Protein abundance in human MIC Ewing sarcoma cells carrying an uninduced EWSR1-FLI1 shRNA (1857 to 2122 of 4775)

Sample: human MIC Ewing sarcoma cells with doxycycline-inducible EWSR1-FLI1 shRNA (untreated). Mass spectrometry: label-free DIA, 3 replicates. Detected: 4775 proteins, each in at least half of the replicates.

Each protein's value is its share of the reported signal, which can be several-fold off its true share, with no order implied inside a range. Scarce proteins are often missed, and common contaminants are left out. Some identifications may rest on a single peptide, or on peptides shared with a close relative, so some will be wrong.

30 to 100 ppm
AAK1 (AP2-associated protein kinase 1); ABCB11 (Bile salt export pump); ABCF3 (ATP-binding cassette sub-family F member 3); ACAA1 (3-ketoacyl-CoA thiolase, peroxisomal); ACOT9 (Acyl-coenzyme A thioesterase 9, mitochondrial); ACSL1 (Long-chain-fatty-acid--CoA ligase 1); ADCK2 (Uncharacterized aarF domain-containing protein kinase 2); ADD3 (Gamma-adducin); ADPRS (ADP-ribosylhydrolase ARH3); AHCYL1 (S-adenosylhomocysteine hydrolase-like protein 1).
AK1 (Adenylate kinase isoenzyme 1); AKAP8 (A-kinase anchor protein 8); AKAP8L (A-kinase anchor protein 8-like); ALDH2 (Aldehyde dehydrogenase, mitochondrial); ANAPC7 (Anaphase-promoting complex subunit 7); AP3D1 (AP-3 complex subunit delta-1); APAF1 (Apoptotic protease-activating factor 1); ARF6 (ADP-ribosylation factor 6); ARHGEF12 (Rho guanine nucleotide exchange factor 12); ARL8B (ADP-ribosylation factor-like protein 8B).
AS3MT (Arsenite methyltransferase); ASAP1 (Arf-GAP with SH3 domain, ANK repeat and PH domain-containing protein 1); ASPSCR1 (Tether containing UBX domain for GLUT4); ATG3 (Ubiquitin-like-conjugating enzyme ATG3); ATP2C1 (Calcium-transporting ATPase type 2C member 1); ATRX (Transcriptional regulator ATRX); BLVRA (Biliverdin reductase A); BPNT2 (Golgi-resident adenosine 3',5'-bisphosphate 3'-phosphatase); BZW2 (eIF5-mimic protein 1); CAB39 (Calcium-binding protein 39).
CARM1 (Histone-arginine methyltransferase CARM1); CBFB (Core-binding factor subunit beta); CBX8 (Chromobox protein homolog 8); CCDC6 (Coiled-coil domain-containing protein 6); CD81 (CD81 antigen); CDC42BPB (Serine/threonine-protein kinase MRCK beta); CDK5RAP3 (CDK5 regulatory subunit-associated protein 3); CEP192 (Centrosomal protein of 192 kDa); CFDP1 (Craniofacial development protein 1); CHCHD1 (Small ribosomal subunit protein mS37).
CHD5 (Chromodomain-helicase-DNA-binding protein 5); CHTOP (Chromatin target of PRMT1 protein); CLASP2 (CLIP-associating protein 2); CLINT1 (Clathrin interactor 1); CLPP (ATP-dependent Clp protease proteolytic subunit, mitochondrial); CMAS (N-acylneuraminate cytidylyltransferase); CNDP2 (Cytosolic non-specific dipeptidase); COASY (Bifunctional coenzyme A synthase); COTL1 (Coactosin-like protein); CPT2 (Carnitine O-palmitoyltransferase 2, mitochondrial).
CRYBG3 (Very large A-kinase anchor protein); CSTF2 (Cleavage stimulation factor subunit 2); CTNNB1 (Catenin beta-1); DAP3 (Small ribosomal subunit protein mS29); DCTN4 (Dynactin subunit 4); DCTPP1 (dCTP pyrophosphatase 1); DDRGK1 (DDRGK domain-containing protein 1); DENR (Density-regulated protein); DHX36 (ATP-dependent DNA/RNA helicase DHX36); DHX37 (Probable ATP-dependent RNA helicase DHX37).
DIABLO (Diablo IAP-binding mitochondrial protein); DLC1 (Rho GTPase-activating protein 7); DLG1 (Disks large homolog 1); DNPH1 (5-hydroxymethyl-dUMP N-hydrolase); EARS2 (Nondiscriminating glutamyl-tRNA synthetase EARS2, mitochondrial); ECHDC1 (Ethylmalonyl-CoA decarboxylase); EEF1E1 (Eukaryotic translation elongation factor 1 epsilon-1); EHHADH (Peroxisomal bifunctional enzyme); EIF2AK2 (Interferon-induced, double-stranded RNA-activated protein kinase); ELAC2 (Zinc phosphodiesterase ELAC protein 2).
EMC3 (ER membrane protein complex subunit 3); EMG1 (Ribosomal RNA small subunit methyltransferase NEP1); ENSA (Alpha-endosulfine); EPHX1 (Epoxide hydrolase 1); ERGIC3 (Endoplasmic reticulum-Golgi intermediate compartment protein 3); ESF1 (ESF1 homolog); EXD2 (Exonuclease 3'-5' domain-containing protein 2); EXOC7 (Exocyst complex component 7); EXOSC2 (Exosome complex component RRP4); F10 (Coagulation factor X).
FAM162A (Protein FAM162A); FBXO22 (F-box only protein 22); FOCAD (Focadhesin); FTO (Alpha-ketoglutarate-dependent dioxygenase FTO); GABPA (GA-binding protein alpha chain); GCDH (Glutaryl-CoA dehydrogenase, mitochondrial); GIT2 (ARF GTPase-activating protein GIT2); GLB1 (Beta-galactosidase); GLUD1 (Glutamate dehydrogenase 1, mitochondrial); GPATCH8 (G patch domain-containing protein 8).
GRB2 (Growth factor receptor-bound protein 2); H2AC21 (Histone H2A type 2-B); HCCS (Holocytochrome c-type synthase); HEATR5B (HEAT repeat-containing protein 5B); HERC4 (Probable E3 ubiquitin-protein ligase HERC4); HEXB (Beta-hexosaminidase subunit beta); HLTF (Helicase-like transcription factor); HSPBP1 (Hsp70-binding protein 1); IFIT3 (Interferon-induced protein with tetratricopeptide repeats 3); IMPA1 (Inositol monophosphatase 1).
IPO11 (Importin-11); IST1 (IST1 homolog); ISYNA1 (Inositol-3-phosphate synthase 1); ITGB6 (Integrin beta-6); KAT7 (Histone acetyltransferase KAT7); KDM3B (Lysine-specific demethylase 3B); KDSR (3-ketodihydrosphingosine reductase); KHDRBS3 (KH domain-containing, RNA-binding, signal transduction-associated protein 3); KIF20A (Kinesin-like protein KIF20A); KIF22 (Kinesin-like protein KIF22).
KIFC1 (Kinesin-like protein KIFC1); L1RE1 (LINE-1 retrotransposable element ORF1 protein); LAMA1 (Laminin subunit alpha-1); LAMC1 (Laminin subunit gamma-1); LAMP2 (Lysosome-associated membrane glycoprotein 2); LARP7 (La-related protein 7); LIN7C (Protein lin-7 homolog C); LSM4 (U6 snRNA-associated Sm-like protein LSm4); LZIC (Protein LZIC); MAOA (Amine oxidase [flavin-containing] A).
MAP1S (Microtubule-associated protein 1S); MAP2K1 (Dual specificity mitogen-activated protein kinase kinase 1); MAPK3 (Mitogen-activated protein kinase 3); MEPCE (7SK snRNA methylphosphate capping enzyme); MESD (LRP chaperone MESD); MFF (Mitochondrial fission factor); MMUT (Methylmalonyl-CoA mutase, mitochondrial); MOB4 (MOB-like protein phocein); MORC2 (ATPase MORC2); MORC3 (MORC family CW-type zinc finger protein 3).
MPI (Mannose-6-phosphate isomerase); MRPL11 (Large ribosomal subunit protein uL11m); MRPL49 (Large ribosomal subunit protein mL49); MRPS22 (Small ribosomal subunit protein mS22); MRPS34 (Small ribosomal subunit protein mS34); MTMR6 (Phosphatidylinositol-3,5-bisphosphate 3-phosphatase MTMR6); MYO9B (Unconventional myosin-IXb); NAA25 (N-alpha-acetyltransferase 25, NatB auxiliary subunit); NADK2 (NAD kinase 2, mitochondrial); NCAPD3 (Condensin-2 complex subunit D3).
NCDN (Neurochondrin); NDUFA4 (Cytochrome c oxidase subunit NDUFA4); NDUFA9 (NADH dehydrogenase [ubiquinone] 1 alpha subcomplex subunit 9, mitochondrial); NEK9 (Serine/threonine-protein kinase Nek9); NELFB (Negative elongation factor B); NELFE (Negative elongation factor E); NHLRC2 (NHL repeat-containing protein 2); NIF3L1 (NIF3-like protein 1); NIPBL (Nipped-B-like protein); NME2 (Nucleoside diphosphate kinase B).
NOL9 (Polynucleotide 5'-hydroxyl-kinase NOL9); NUCB1 (Nucleobindin-1); NUFIP2 (FMR1-interacting protein NUFIP2); NUP35 (Nucleoporin NUP35); NUP58 (Nucleoporin p58/p45); NUP88 (Nuclear pore complex protein Nup88); OCIAD1 (OCIA domain-containing protein 1); PARN (Poly(A)-specific ribonuclease PARN); PBRM1 (Protein polybromo-1); PDCD10 (Programmed cell death protein 10).
PDCL3 (Phosducin-like protein 3); PGP (Glycerol-3-phosphate phosphatase); PITHD1 (PITH domain-containing protein 1); PLCB3 (1-phosphatidylinositol 4,5-bisphosphate phosphodiesterase beta-3); PLOD3 (Multifunctional procollagen lysine hydroxylase and glycosyltransferase LH3); PNO1 (RNA-binding protein PNO1); POGLUT3 (Protein O-glucosyltransferase 3); POLD2 (DNA polymerase delta subunit 2); POLDIP2 (Polymerase delta-interacting protein 2); POLR1B (DNA-directed RNA polymerase I subunit RPA2).
POLR1C (DNA-directed RNA polymerases I and III subunit RPAC1); POLR2E (DNA-directed RNA polymerases I, II, and III subunit RPABC1); POLR2H (DNA-directed RNA polymerases I, II, and III subunit RPABC3); POLR3C (DNA-directed RNA polymerase III subunit RPC3); POU3F2 (POU domain, class 3, transcription factor 2); PPFIA3 (Liprin-alpha-3); PPIL4 (Peptidyl-prolyl cis-trans isomerase-like 4); PPP1R12A (Protein phosphatase 1 regulatory subunit 12A); PPP2R5D (Serine/threonine-protein phosphatase 2A 56 kDa regulatory subunit delta isoform); PPP6C (Serine/threonine-protein phosphatase 6 catalytic subunit).
PREB (Guanine nucleotide-exchange factor SEC12); PRIM1 (DNA primase small subunit); PRKAG1 (5'-AMP-activated protein kinase subunit gamma-1); PRP4K (Serine/threonine-protein kinase PRP4 homolog); PRTFDC1 (Phosphoribosyltransferase domain-containing protein 1); PTCD3 (Small ribosomal subunit protein mS39); PTGES2 (Prostaglandin E synthase 2); PTPRF (Receptor-type tyrosine-protein phosphatase F); PUM1 (Pumilio homolog 1); PYCR1 (Pyrroline-5-carboxylate reductase 1, mitochondrial).
RAB1B (Ras-related protein Rab-1B); RAB34 (Ras-related protein Rab-34); RAB6A (Ras-related protein Rab-6A); RAI14 (Ankycorbin); RAP1GAP (Rap1 GTPase-activating protein 1); RBM12B (RNA-binding protein 12B); RBM17 (Splicing factor 45); RBM4 (RNA-binding protein 4); RFC1 (Replication factor C subunit 1); RHOB (Rho-related GTP-binding protein RhoB).
RHOT2 (Mitochondrial Rho GTPase 2); RNF20 (E3 ubiquitin-protein ligase BRE1A); RPL7L1 (Ribosomal protein uL30-like); RTCA (RNA 3'-terminal phosphate cyclase); RTN3 (Reticulon-3); SACM1L (Phosphatidylinositol-3-phosphatase SAC1); SCD (Stearoyl-CoA desaturase); SCP2 (Sterol carrier protein 2); SCYL1 (N-terminal kinase-like protein); SEPTIN5 (Septin-5).
SETX (Probable helicase senataxin); SLC25A1 (Tricarboxylate transport protein, mitochondrial); SLC25A11 (Mitochondrial 2-oxoglutarate/malate carrier protein); SLC25A13 (Electrogenic aspartate/glutamate antiporter SLC25A13, mitochondrial); SLC26A6 (Solute carrier family 26 member 6); SLFN11 (Schlafen family member 11); SLIRP (SRA stem-loop-interacting RNA-binding protein, mitochondrial); SNRPF (Small nuclear ribonucleoprotein F); SNX6 (Sorting nexin-6); SPCS2 (Signal peptidase complex subunit 2).
SRPRB (Signal recognition particle receptor subunit beta); SRSF10 (Serine/arginine-rich splicing factor 10); SRSF5 (Serine/arginine-rich splicing factor 5); STAM (Signal transducing adapter molecule 1); TBCC (Tubulin-specific chaperone C); THOC3 (THO complex subunit 3); THOC5 (THO complex subunit 5); TLE3 (Transducin-like enhancer protein 3); TM9SF2 (Transmembrane 9 superfamily member 2); TMED2 (Transmembrane emp24 domain-containing protein 2).
TMED5 (Transmembrane emp24 domain-containing protein 5); TMEM109 (Voltage-gated monoatomic cation channel TMEM109); TMEM33 (Transmembrane protein 33); TMX3 (Protein disulfide-isomerase TMX3); TP53 (Cellular tumor antigen p53); TPT1 (Translationally-controlled tumor protein); TPX2 (Targeting protein for Xklp2); TRAPPC9 (Trafficking protein particle complex subunit 9); TRIM33 (E3 ubiquitin-protein ligase TRIM33); TRMT112 (Multifunctional methyltransferase subunit TRM112-like protein).
TRMT6 (tRNA (adenine(58)-N(1))-methyltransferase non-catalytic subunit TRM6); TRNT1 (CCA tRNA nucleotidyltransferase 1, mitochondrial); TUBB4A (Tubulin beta-4A chain); UACA (Uveal autoantigen with coiled-coil domains and ankyrin repeats); UBE2C (Ubiquitin-conjugating enzyme E2 C); UBE2Z (Ubiquitin-conjugating enzyme E2 Z); UBE3A (Ubiquitin-protein ligase E3A); UBE4B (Ubiquitin conjugation factor E4 B); UBR7 (Putative E3 ubiquitin-protein ligase UBR7); UQCRB (Cytochrome b-c1 complex subunit 7).
USP10 (Ubiquitin carboxyl-terminal hydrolase 10); USP9X (Ubiquitin carboxyl-terminal hydrolase 9X); VAC14 (Protein VAC14 homolog); VAV2 (Guanine nucleotide exchange factor VAV2); WASHC5 (WASH complex subunit 5); WDR18 (WD repeat-containing protein 18); WDR33 (pre-mRNA 3' end processing protein WDR33); WDR48 (WD repeat-containing protein 48); WHRN (Whirlin); WLS (Protein wntless homolog).
XAB2 (Pre-mRNA-splicing factor SYF1); ZC3H4 (Zinc finger CCCH domain-containing protein 4); ZNF428 (Zinc finger protein 428); ZNF532 (Zinc finger protein 532); ZNF766 (Zinc finger protein 766); ZW10 (Centromere/kinetochore protein zw10 homolog).